**Pseudomonas putida PP_1790 (Acylneuraminate cytidylyltransferase, putative)**

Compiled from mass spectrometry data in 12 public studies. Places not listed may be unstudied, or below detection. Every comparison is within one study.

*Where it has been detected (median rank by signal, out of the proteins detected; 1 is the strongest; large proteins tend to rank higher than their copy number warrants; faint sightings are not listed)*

  cultured cells [no. 1100 of 2000 (11 studies, middle half 860 to 1300)]

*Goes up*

  p-coumarate added to D-alanine and L-malate vs D-alanine and L-malate alone — engineered Pseudomonas putida KT2440 strain grown in M9 minimal medium — 1.5-fold (n=3)
  50 uM PQQ vs DMSO, start-phase culture — Pseudomonas putida KT2440 cells — 1.7-fold (n=4)

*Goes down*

  gacA deletion vs parent strain — engineered Pseudomonas putida KT2440 strain 2162 cells — quantified only in parent 2162 (n=4)
  acetate vs glucose as carbon source — Pseudomonas putida KT2440 wild-type strain cultures — 2-fold (n=3)
  24 h vs 8 h in deepwell plates — Pseudomonas putida KT2440 engineered strain 2595 — 1.5-fold (n=3)
  48 h vs 8 h in deepwell plates — Pseudomonas putida KT2440 engineered strain 2595 — 4.2-fold (n=3)
  48 h vs 8 h in tubes — Pseudomonas putida KT2440 engineered strain 2595 — 2-fold (n=3)
  acetate-evolved clone vs parental strain, both grown in 100 mM acetate — genome-reduced Pseudomonas putida KT2440 SEM1.4 cells grown on acetate minimal medium — quantified only in Parental (n=4)
  gacA E197K and fabB L77P double mutant vs parental strain, both grown in 100 mM acetate — genome-reduced Pseudomonas putida KT2440 SEM1.4 cells grown on acetate minimal medium — quantified only in Parental (n=4)